Proteome of primary human acute myeloid leukemia cells [1-374 of 5998]

Leukemic cells from patients with acute myeloid leukemia (AML) were lysed whole, digested and analysed by label-free mass spectrometry, with all patient samples pooled to describe what these cells typically contain. The study concerns a common germline variant of the transcriptional repressor GFI1, in which serine 36 is replaced by asparagine. Carriers of this variant are at higher risk of AML, and the authors link it to weakened DNA repair.

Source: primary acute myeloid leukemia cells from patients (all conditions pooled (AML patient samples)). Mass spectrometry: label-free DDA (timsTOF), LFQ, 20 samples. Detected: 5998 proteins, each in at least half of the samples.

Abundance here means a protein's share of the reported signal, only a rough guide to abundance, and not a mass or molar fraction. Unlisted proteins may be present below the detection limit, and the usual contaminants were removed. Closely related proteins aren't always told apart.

Gene	Protein id	Protein	Amount (%)
H4C1	P62805	Histone H4	3.1
H2BC9/H2BC18/H2BC14/…	Q93079	Histone H2B type 1-H	3.1
H2AC14/H2AC12/H2AJ/…	Q99878	Histone H2A type 1-J	2.9
H1-4	P10412	Histone H1.4	2
H1-5	P16401	Histone H1.5	1.8
ACTG1	P63261	Actin, cytoplasmic 2	1.6
H3-3A	P84243	Histone H3.3	1.4
H3-7	Q5TEC6	Histone H3-7	1.3
RPS27A/UBA52/UBB/…	P62979	Ubiquitin-ribosomal protein eS31 fusion protein	0.99
LYZ	P61626	Lysozyme C	0.98
MPO	P05164	Myeloperoxidase	0.66
ATP5F1A	P25705	ATP synthase F(1) complex subunit alpha, mitochondrial	0.53
CALR	P27797	Calreticulin	0.48
VIM	P08670	Vimentin	0.47
TMSB4X	P62328	Thymosin beta-4	0.45
DEFA3/DEFA1	P59666	Neutrophil defensin 3	0.45
S100A8	P05109	Protein S100-A8	0.44
GAPDH	P04406	Glyceraldehyde-3-phosphate dehydrogenase	0.43
MACROH2A1	O75367	Core histone macro-H2A.1	0.4
S100A9	P06702	Protein S100-A9	0.37
TUBA1B	P68363	Tubulin alpha-1B chain	0.37
HBB	P68871	Hemoglobin subunit beta	0.35
CTSG	P08311	Cathepsin G	0.33
HBA1	P69905	Hemoglobin subunit alpha	0.32
ATP5F1B	P06576	ATP synthase F(1) complex subunit beta, mitochondrial	0.31
ENO1	P06733	Alpha-enolase	0.29
HSPA5	P11021	Endoplasmic reticulum chaperone BiP	0.28
HNRNPA2B1	P22626	Heterogeneous nuclear ribonucleoproteins A2/B1	0.27
PDIA3	P30101	Protein disulfide-isomerase A3	0.27
EEF1A1/EEF1A1P5	P68104	Elongation factor 1-alpha 1	0.26
CANX	P27824	Calnexin	0.26
LMNB1	P20700	Lamin-B1	0.25
HSPE1	P61604	10 kDa heat shock protein, mitochondrial	0.25
HSPD1	P10809	60 kDa heat shock protein, mitochondrial	0.25
CAT	P04040	Catalase	0.24
PPIA	P62937	Peptidyl-prolyl cis-trans isomerase A	0.24
HSP90AB1	P08238	Heat shock protein HSP 90-beta	0.22
HSPA8	P11142	Heat shock cognate 71 kDa protein	0.22
PFN1	P07737	Profilin-1	0.21
TPM3	P06753	Tropomyosin alpha-3 chain	0.21
DDOST	P39656	Dolichyl-diphosphooligosaccharide--protein glycosyltransferase 48 kDa subunit	0.21
CFL1	P23528	Cofilin-1	0.21
AZU1	P20160	Azurocidin	0.2
MDH2	P40926	Malate dehydrogenase, mitochondrial	0.2
YWHAZ	P63104	14-3-3 protein zeta/delta	0.2
HMGB1/HMGB1P1	P09429	High mobility group protein B1	0.2
NPM1	P06748	Nucleophosmin	0.2
HNRNPD	Q14103	Heterogeneous nuclear ribonucleoprotein D0	0.2
MYH9	P35579	Myosin-9	0.19
HNRNPK	P61978	Heterogeneous nuclear ribonucleoprotein K	0.19
ANXA1	P04083	Annexin A1	0.19
TUBB	P07437	Tubulin beta chain	0.19
HMGA1	P17096	High mobility group protein HMG-I/HMG-Y	0.19
AK2	P54819	Adenylate kinase 2, mitochondrial	0.19
MYL6	P60660	Myosin light polypeptide 6	0.18
TUBB4B	P68371	Tubulin beta-4B chain	0.18
RNASE3	P12724	Eosinophil cationic protein	0.18
SLC25A6	P12236	ADP/ATP translocase 3	0.18
UTP14A	Q9BVJ6	U3 small nucleolar RNA-associated protein 14 homolog A	0.18
TUBB1	Q9H4B7	Tubulin beta-1 chain	0.17
TKT	P29401	Transketolase	0.17
HNRNPH1	P31943	Heterogeneous nuclear ribonucleoprotein H	0.17
H2AZ2/H2AZ1	Q71UI9	Histone H2A.V	0.17
YWHAE	P62258	14-3-3 protein epsilon	0.17
RPLP2	P05387	Large ribosomal subunit protein P2	0.17
MRPL39	Q9NYK5	Large ribosomal subunit protein mL39	0.17
P4HB	P07237	Protein disulfide-isomerase	0.17
ELANE	P08246	Neutrophil elastase	0.16
LAMP2	P13473	Lysosome-associated membrane glycoprotein 2	0.16
GANAB	Q14697	Neutral alpha-glucosidase AB	0.15
ALDOA	P04075	Fructose-bisphosphate aldolase A	0.15
HMGB2	P26583	High mobility group protein B2	0.15
CORO1A	P31146	Coronin-1A	0.15
ERH	P84090	Enhancer of rudimentary homolog	0.15
SLC25A5	P05141	ADP/ATP translocase 2	0.15
LDHA	P00338	L-lactate dehydrogenase A chain	0.15
GSTP1	P09211	Glutathione S-transferase P	0.15
HNRNPA1	P09651	Heterogeneous nuclear ribonucleoprotein A1	0.15
PKM	P14618	Pyruvate kinase PKM	0.14
LCP1	P13796	Plastin-2	0.14
GLUD1/GLUD2	P00367	Glutamate dehydrogenase 1, mitochondrial	0.14
HNRNPA0	Q13151	Heterogeneous nuclear ribonucleoprotein A0	0.14
PRDX3	P30048	Thioredoxin-dependent peroxide reductase, mitochondrial	0.14
TPI1	P60174	Triosephosphate isomerase	0.14
MNDA	P41218	Myeloid cell nuclear differentiation antigen	0.14
ATP5PF	P18859	ATP synthase peripheral stalk subunit F6, mitochondrial	0.14
C1QBP	Q07021	Complement component 1 Q subcomponent-binding protein, mitochondrial	0.14
GSN	P06396	Gelsolin	0.13
HSP90AA1	P07900	Heat shock protein HSP 90-alpha	0.13
IDH2	P48735	Isocitrate dehydrogenase [NADP], mitochondrial	0.13
TPP1	O14773	Tripeptidyl-peptidase 1	0.13
COX4I1	P13073	Cytochrome c oxidase subunit 4 isoform 1, mitochondrial	0.13
PPIB	P23284	Peptidyl-prolyl cis-trans isomerase B	0.13
RFX5	P48382	DNA-binding protein RFX5	0.13
BCL2L11	O43521	Bcl-2-like protein 11	0.13
HSP90B1	P14625	Endoplasmin	0.13
S100A4	P26447	Protein S100-A4	0.13
TALDO1	P37837	Transaldolase	0.12
UQCRC2	P22695	Cytochrome b-c1 complex subunit 2, mitochondrial	0.12
ATP5F1D	P30049	ATP synthase F(1) complex subunit delta, mitochondrial	0.12
VDAC1	P21796	Non-selective voltage-gated ion channel VDAC1	0.12
WARS1	P23381	Tryptophan--tRNA ligase, cytoplasmic	0.12
LDHB	P07195	L-lactate dehydrogenase B chain	0.12
TXN	P10599	Thioredoxin	0.12
HMGN1	P05114	Non-histone chromosomal protein HMG-14	0.12
COX5B	P10606	Cytochrome c oxidase subunit 5B, mitochondrial	0.12
ITGB2	P05107	Integrin beta-2	0.12
BANF1	O75531	Barrier-to-autointegration factor	0.12
LGALS1	P09382	Galectin-1	0.12
HNRNPC	P07910	Heterogeneous nuclear ribonucleoproteins C1/C2	0.12
FLNA	P21333	Filamin-A	0.12
RNASE2	P10153	Non-secretory ribonuclease	0.12
PRDX5	P30044	Peroxiredoxin-5, mitochondrial	0.12
TMSB10	P63313	Thymosin beta-10	0.12
COX5A	P20674	Cytochrome c oxidase subunit 5A, mitochondrial	0.12
HP1BP3	Q5SSJ5	Heterochromatin protein 1-binding protein 3	0.12
RPL12	P30050	Large ribosomal subunit protein uL11	0.12
NCL	P19338	Nucleolin	0.12
HLA-A	P04439	HLA class I histocompatibility antigen, A alpha chain	0.11
CTSD	P07339	Cathepsin D	0.11
S100A6	P06703	Protein S100-A6	0.11
HSPA1A/HSPA1B	P0DMV8	Heat shock 70 kDa protein 1A	0.11
TUFM	P49411	Elongation factor Tu, mitochondrial	0.11
SOD2	P04179	Superoxide dismutase [Mn], mitochondrial	0.11
SNU13	P55769	NHP2-like protein 1	0.11
CALM3/CALM2/CALM1	P0DP25	Calmodulin-3	0.11
MYL12A	P19105	Myosin regulatory light chain 12A	0.11
TTN	Q8WZ42	Titin	0.11
ACTN4	O43707	Alpha-actinin-4	0.11
BPI	P17213	Bactericidal permeability-increasing protein	0.1
MSN	P26038	Moesin	0.1
PRKCSH	P14314	Glucosidase 2 subunit beta	0.1
PDIA6	Q15084	Protein disulfide-isomerase A6	0.1
HSPA9	P38646	Stress-70 protein, mitochondrial	0.1
HNRNPU	Q00839	Heterogeneous nuclear ribonucleoprotein U	0.1
YWHAB	P31946	14-3-3 protein beta/alpha	0.1
PSAP	P07602	Prosaposin	0.1
H1-10	Q92522	Histone H1.10	0.099
SRSF1	Q07955	Serine/arginine-rich splicing factor 1	0.099
PHB2	Q99623	Prohibitin-2	0.098
HNRNPAB	Q99729	Heterogeneous nuclear ribonucleoprotein A/B	0.095
TMPO	P42166	Lamina-associated polypeptide 2, isoform alpha	0.094
U2AF1	Q01081	Splicing factor U2AF 35 kDa subunit	0.093
CS	O75390	Citrate synthase, mitochondrial	0.093
HSD17B10	Q99714	3-hydroxyacyl-CoA dehydrogenase type-2	0.093
IGKC	P01834	Immunoglobulin kappa constant	0.093
DLST	P36957	Dihydrolipoyllysine-residue succinyltransferase component of 2-oxoglutarate dehydrogenase complex, mitochondrial	0.092
PTMA	P06454	Prothymosin alpha	0.091
CYB5R3	P00387	NADH-cytochrome b5 reductase 3	0.091
VDAC2	P45880	Non-selective voltage-gated ion channel VDAC2	0.091
ACTBL2	Q562R1	Beta-actin-like protein 2	0.091
SRSF7	Q16629	Serine/arginine-rich splicing factor 7	0.091
SRI	P30626	Sorcin	0.091
PRDX1	Q06830	Peroxiredoxin-1	0.091
PHB1	P35232	Prohibitin 1	0.09
RPLP0/RPLP0P6	P05388	Large ribosomal subunit protein uL10	0.09
ERP29	P30040	Endoplasmic reticulum resident protein 29	0.09
ANXA2/ANXA2P2	P07355	Annexin A2	0.09
PCBP1	Q15365	Poly(rC)-binding protein 1	0.09
SUMO2/SUMO4	P61956	Small ubiquitin-related modifier 2	0.09
ARHGDIB	P52566	Rho GDP-dissociation inhibitor 2	0.089
RAN	P62826	GTP-binding nuclear protein Ran	0.088
RAC2	P15153	Ras-related C3 botulinum toxin substrate 2	0.088
ATP5PD	O75947	ATP synthase peripheral stalk subunit d, mitochondrial	0.088
ACTR3	P61158	Actin-related protein 3	0.088
ALB	P02768	Albumin	0.087
GSTK1	Q9Y2Q3	Glutathione S-transferase kappa 1	0.087
FBL	P22087	rRNA 2'-O-methyltransferase fibrillarin	0.087
AHNAK	Q09666	Neuroblast differentiation-associated protein AHNAK	0.087
ARPC1B	O15143	Actin-related protein 2/3 complex subunit 1B	0.087
ACADVL	P49748	Very long-chain specific acyl-CoA dehydrogenase, mitochondrial	0.087
HNRNPA3	P51991	Heterogeneous nuclear ribonucleoprotein A3	0.087
TRIM28	Q13263	Transcription intermediary factor 1-beta	0.086
APMAP	Q9HDC9	Adipocyte plasma membrane-associated protein	0.086
H1-2	P16403	Histone H1.2	0.085
ILF3	Q12906	Interleukin enhancer-binding factor 3	0.084
RPN1	P04843	Dolichyl-diphosphooligosaccharide--protein glycosyltransferase subunit 1	0.084
ATP5MK	Q96IX5	ATP synthase F(0) complex subunit k, mitochondrial	0.084
IMMT	Q16891	MICOS complex subunit MIC60	0.084
SOD1	P00441	Superoxide dismutase [Cu-Zn]	0.084
SERPINB1	P30740	Leukocyte elastase inhibitor	0.084
RTN4	Q9NQC3	Reticulon-4	0.084
XRCC6	P12956	X-ray repair cross-complementing protein 6	0.084
ALDOC	P09972	Fructose-bisphosphate aldolase C	0.084
PGK1	P00558	Phosphoglycerate kinase 1	0.084
AAAS	Q9NRG9	Aladin	0.083
PRKDC	P78527	DNA-dependent protein kinase catalytic subunit	0.083
GNAI2	P04899	Guanine nucleotide-binding protein G(i) subunit alpha-2	0.083
ANP32A	P39687	Acidic leucine-rich nuclear phosphoprotein 32 family member A	0.082
TAGLN2	P37802	Transgelin-2	0.082
EEF2	P13639	Elongation factor 2	0.081
RBMX	P38159	RNA-binding motif protein, X chromosome	0.08
ACO2	Q99798	Aconitate hydratase, mitochondrial	0.08
ECH1	Q13011	Delta(3,5)-Delta(2,4)-dienoyl-CoA isomerase, mitochondrial	0.079
HLA-DRA	P01903	HLA class II histocompatibility antigen, DR alpha chain	0.079
LAMP1	P11279	Lysosome-associated membrane glycoprotein 1	0.079
MT-CO2	P00403	Cytochrome c oxidase subunit 2	0.078
CLIC1	O00299	Chloride intracellular channel protein 1	0.078
PARP1	P09874	Poly [ADP-ribose] polymerase 1	0.078
SUB1	P53999	Activated RNA polymerase II transcriptional coactivator p15	0.078
RPS18	P62269	Small ribosomal subunit protein uS13	0.078
RPL18	Q07020	Large ribosomal subunit protein eL18	0.078
B2M	P61769	Beta-2-microglobulin	0.077
RPL6	Q02878	Large ribosomal subunit protein eL6	0.077
PGAM1	P18669	Phosphoglycerate mutase 1	0.076
EPX	P11678	Eosinophil peroxidase	0.076
HADHB	P55084	Trifunctional enzyme subunit beta, mitochondrial	0.075
COPS4	Q9BT78	COP9 signalosome complex subunit 4	0.075
S100A11	P31949	Protein S100-A11	0.075
DDX17	Q92841	Probable ATP-dependent RNA helicase DDX17	0.074
CBX3	Q13185	Chromobox protein homolog 3	0.074
RAB6A	P20340	Ras-related protein Rab-6A	0.074
EML4	Q9HC35	Echinoderm microtubule-associated protein-like 4	0.074
CLTA	P09496	Clathrin light chain A	0.074
ETFA	P13804	Electron transfer flavoprotein subunit alpha, mitochondrial	0.073
EIF5A/EIF5AL1	P63241	Eukaryotic translation initiation factor 5A-1	0.073
RPS20	P60866	Small ribosomal subunit protein uS10	0.072
RPL11	P62913	Large ribosomal subunit protein uL5	0.071
CAPZA1	P52907	F-actin-capping protein subunit alpha-1	0.071
HNRNPF	P52597	Heterogeneous nuclear ribonucleoprotein F	0.071
TPM4	P67936	Tropomyosin alpha-4 chain	0.071
HLA-B	P01889	HLA class I histocompatibility antigen, B alpha chain	0.07
RBBP4	Q09028	Histone-binding protein RBBP4	0.07
VDAC3	Q9Y277	Non-selective voltage-gated ion channel VDAC3	0.069
SFPQ	P23246	Splicing factor, proline- and glutamine-rich	0.069
UBE2Q1	Q7Z7E8	Ubiquitin-conjugating enzyme E2 Q1	0.069
PPA2	Q9H2U2	Inorganic pyrophosphatase 2, mitochondrial	0.069
H1-0	P07305	Histone H1.0	0.069
HADHA	P40939	Trifunctional enzyme subunit alpha, mitochondrial	0.069
HYOU1	Q9Y4L1	Hypoxia up-regulated protein 1	0.068
DPP7	Q9UHL4	Dipeptidyl peptidase 2	0.068
TMX1	Q9H3N1	Thioredoxin-related transmembrane protein 1	0.068
PREP	P48147	Prolyl endopeptidase	0.067
RPL14	P50914	Large ribosomal subunit protein eL14	0.067
NONO	Q15233	Non-POU domain-containing octamer-binding protein	0.067
ATP2A2	P16615	Sarcoplasmic/endoplasmic reticulum calcium ATPase 2	0.066
UQCRC1	P31930	Cytochrome b-c1 complex subunit 1, mitochondrial	0.066
SET	Q01105	Protein SET	0.066
DHX9	Q08211	ATP-dependent RNA helicase A	0.066
LMNA	P02545	Prelamin-A/C	0.065
ANXA6	P08133	Annexin A6	0.065
GATD3	P0DPI2	Glutamine amidotransferase-like class 1 domain-containing protein 3, mitochondrial	0.065
HNRNPM	P52272	Heterogeneous nuclear ribonucleoprotein M	0.064
RPS4X	P62701	Small ribosomal subunit protein eS4, X isoform	0.064
RPS2	P15880	Small ribosomal subunit protein uS5	0.064
APEX1	P27695	DNA repair nuclease/redox regulator APEX1	0.064
RIOK1	Q9BRS2	Serine/threonine-protein kinase RIO1	0.064
STING1	Q86WV6	Stimulator of interferon genes protein	0.064
CNPY3	Q9BT09	Protein canopy homolog 3	0.063
FUS	P35637	RNA-binding protein FUS	0.063
RPN2	P04844	Dolichyl-diphosphooligosaccharide--protein glycosyltransferase subunit 2	0.063
VCP	P55072	Transitional endoplasmic reticulum ATPase	0.062
RPSA	P08865	Small ribosomal subunit protein uS2	0.062
ERLIN2	O94905	Erlin-2	0.062
DEK	P35659	Protein DEK	0.062
YBX1	P67809	Y-box-binding protein 1	0.062
RPS14	P62263	Small ribosomal subunit protein uS11	0.062
NDUFA4	O00483	Cytochrome c oxidase subunit NDUFA4	0.062
PGD	P52209	6-phosphogluconate dehydrogenase, decarboxylating	0.061
MTPN	P58546	Myotrophin	0.061
CDC42	P60953	Cell division control protein 42 homolog	0.061
HSD17B11	Q8NBQ5	Estradiol 17-beta-dehydrogenase 11	0.061
HDGF	P51858	Hepatoma-derived growth factor	0.061
CYB5B	O43169	Cytochrome b5 type B	0.061
SAMHD1	Q9Y3Z3	Deoxynucleoside triphosphate triphosphohydrolase SAMHD1	0.061
TSPO	P30536	Translocator protein	0.061
MIF	P14174	Macrophage migration inhibitory factor	0.061
SSBP1	Q04837	Single-stranded DNA-binding protein, mitochondrial	0.06
HLA-DRB1	P01911	HLA class II histocompatibility antigen, DRB1 beta chain	0.06
TIMM50	Q3ZCQ8	Mitochondrial import inner membrane translocase subunit TIM50	0.06
ETFB	P38117	Electron transfer flavoprotein subunit beta	0.06
LMAN2	Q12907	Vesicular integral-membrane protein VIP36	0.06
CAP1	Q01518	Adenylyl cyclase-associated protein 1	0.06
RPL10A	P62906	Large ribosomal subunit protein uL1	0.06
HNRNPDL	O14979	Heterogeneous nuclear ribonucleoprotein D-like	0.06
MLEC	Q14165	Malectin	0.06
ARL8B	Q9NVJ2	ADP-ribosylation factor-like protein 8B	0.06
SUCLG1	P53597	Succinate--CoA ligase [ADP/GDP-forming] subunit alpha, mitochondrial	0.059
RAB11B	Q15907	Ras-related protein Rab-11B	0.059
MGST1	P10620	Microsomal glutathione S-transferase 1	0.059
GNB1	P62873	Guanine nucleotide-binding protein G(I)/G(S)/G(T) subunit beta-1	0.058
PRDX4	Q13162	Peroxiredoxin-4	0.058
RPS3	P23396	Small ribosomal subunit protein uS3	0.058
HNRNPR	O43390	Heterogeneous nuclear ribonucleoprotein R	0.058
PDE4D	Q08499	3',5'-cyclic-AMP phosphodiesterase 4D	0.058
CPT1A	P50416	Carnitine O-palmitoyltransferase 1, liver isoform	0.058
PRDX6	P30041	Peroxiredoxin-6	0.058
SCP2	P22307	Sterol carrier protein 2	0.057
CD63	P08962	CD63 antigen	0.057
RPS13	P62277	Small ribosomal subunit protein uS15	0.057
HADH	Q16836	Hydroxyacyl-coenzyme A dehydrogenase, mitochondrial	0.057
COX6B1	P14854	Cytochrome c oxidase subunit 6B1	0.057
RPL19	P84098	Large ribosomal subunit protein eL19	0.057
U2AF2	P26368	Splicing factor U2AF 65 kDa subunit	0.057
PRTN3	P24158	Myeloblastin	0.057
DLD	P09622	Dihydrolipoyl dehydrogenase, mitochondrial	0.057
PTBP1	P26599	Polypyrimidine tract-binding protein 1	0.057
SSR1	P43307	Translocon-associated protein subunit alpha	0.057
PDIA4	P13667	Protein disulfide-isomerase A4	0.057
NOP58	Q9Y2X3	Nucleolar protein 58	0.057
FTL	P02792	Ferritin light chain	0.057
MATR3	P43243	Matrin-3	0.057
ATP5PO	P48047	ATP synthase peripheral stalk subunit OSCP, mitochondrial	0.057
RPS3A	P61247	Small ribosomal subunit protein eS1	0.057
PEBP1	P30086	Phosphatidylethanolamine-binding protein 1	0.056
LMNB2	Q03252	Lamin-B2	0.056
ESYT1	Q9BSJ8	Extended synaptotagmin-1	0.056
RAB7A	P51149	Ras-related protein Rab-7a	0.055
COX7C	P15954	Cytochrome c oxidase subunit 7C, mitochondrial	0.055
UQCRFS1/UQCRFS1P1	P47985	Cytochrome b-c1 complex subunit Rieske, mitochondrial	0.055
YWHAQ	P27348	14-3-3 protein theta	0.055
ATP5MG	O75964	ATP synthase F(0) complex subunit g, mitochondrial	0.055
RPL23A	P62750	Large ribosomal subunit protein uL23	0.055
COX7A2	P14406	Cytochrome c oxidase subunit 7A2, mitochondrial	0.054
TOP1	P11387	DNA topoisomerase 1	0.054
GOT2	P00505	Aspartate aminotransferase, mitochondrial	0.054
SH3BGRL3	Q9H299	SH3 domain-binding glutamic acid-rich-like protein 3	0.054
RHOA	P61586	Transforming protein RhoA	0.054
DAD1	P61803	Dolichyl-diphosphooligosaccharide--protein glycosyltransferase subunit DAD1	0.054
RHOG	P84095	Rho-related GTP-binding protein RhoG	0.054
EEF1D	P29692	Elongation factor 1-delta	0.054
RPL7A	P62424	Large ribosomal subunit protein eL8	0.054
SRSF3	P84103	Serine/arginine-rich splicing factor 3	0.054
RPL17	P18621	Large ribosomal subunit protein uL22	0.054
ATP5F1C	P36542	ATP synthase F(1) complex subunit gamma, mitochondrial	0.054
RPS25	P62851	Small ribosomal subunit protein eS25	0.054
XRCC5	P13010	X-ray repair cross-complementing protein 5	0.054
EBNA1BP2	Q99848	Probable rRNA-processing protein EBP2	0.053
CD74	P04233	HLA class II histocompatibility antigen gamma chain	0.053
COMT	P21964	Catechol O-methyltransferase	0.053
ARPC5	O15511	Actin-related protein 2/3 complex subunit 5	0.053
RTN3	O95197	Reticulon-3	0.053
FUNDC2	Q9BWH2	FUN14 domain-containing protein 2	0.052
ACTR2	P61160	Actin-related protein 2	0.052
CCT8	P50990	T-complex protein 1 subunit theta	0.052
ME2	P23368	NAD-dependent malic enzyme, mitochondrial	0.052
GNB4	Q9HAV0	Guanine nucleotide-binding protein subunit beta-4	0.052
TMEM109	Q9BVC6	Voltage-gated monoatomic cation channel TMEM109	0.052
RPL15	P61313	Large ribosomal subunit protein eL15	0.052
NME2/NME2P1	P22392	Nucleoside diphosphate kinase B	0.052
TLN1	Q9Y490	Talin-1	0.051
RAP1B/RAP1BL	P61224	Ras-related protein Rap-1b	0.051
ARF5	P84085	ADP-ribosylation factor 5	0.051
ALOX5AP	P20292	Arachidonate 5-lipoxygenase-activating protein	0.051
NDUFV2	P19404	NADH dehydrogenase [ubiquinone] flavoprotein 2, mitochondrial	0.051
RAB5C	P51148	Ras-related protein Rab-5C	0.051
RPS19	P39019	Small ribosomal subunit protein eS19	0.051
RPL22	P35268	Large ribosomal subunit protein eL22	0.051
PSME1	Q06323	Proteasome activator complex subunit 1	0.05
ACAA2	P42765	3-ketoacyl-CoA thiolase, mitochondrial	0.05
STMN1	P16949	Stathmin	0.05
ARF3/ARF1	P61204	ADP-ribosylation factor 3	0.05
RAB2A	P61019	Ras-related protein Rab-2A	0.05
PML	P29590	Protein PML	0.05
FBXL4	Q9UKA2	F-box/LRR-repeat protein 4	0.049
TOR1AIP1	Q5JTV8	Torsin-1A-interacting protein 1	0.049
YWHAG	P61981	14-3-3 protein gamma	0.049
PRG2	P13727	Bone marrow proteoglycan	0.049
PLEC	Q15149	Plectin	0.049
FKBP1A	P62942	Peptidyl-prolyl cis-trans isomerase FKBP1A	0.049
CLTC	Q00610	Clathrin heavy chain 1	0.049
HNRNPL	P14866	Heterogeneous nuclear ribonucleoprotein L	0.049
RPS6	P62753	Small ribosomal subunit protein eS6	0.049
ABHD10	Q9NUJ1	Palmitoyl-protein thioesterase ABHD10, mitochondrial	0.049
YWHAH	Q04917	14-3-3 protein eta	0.049
GPX1	P07203	Glutathione peroxidase 1	0.049
BCAP31	P51572	B-cell receptor-associated protein 31	0.048
ATP5PB	P24539	ATP synthase peripheral stalk subunit b, mitochondrial	0.048
ACADM	P11310	Medium-chain specific acyl-CoA dehydrogenase, mitochondrial	0.048
ACAT1	P24752	Acetyl-CoA acetyltransferase, mitochondrial	0.048
SYPL1	Q16563	Synaptophysin-like protein 1	0.047
SDHA	P31040	Succinate dehydrogenase [ubiquinone] flavoprotein subunit, mitochondrial	0.047
RPL13	P26373	Large ribosomal subunit protein eL13	0.047
GAR1	Q9NY12	H/ACA ribonucleoprotein complex subunit 1	0.047

Beyond histones and cytoskeletal proteins, the list is rich in myeloid granule proteins such as myeloperoxidase, lysozyme, neutrophil defensins, cathepsin G, azurocidin and the S100A8/S100A9 pair, as expected for myeloid leukemic cells that retain some granulocytic features. Hemoglobin chains are present, so some red-cell or blood carryover is likely. Patient samples differ in AML subtype and in their share of maturing cells, so the pooled profile is an average over heterogeneous leukemias.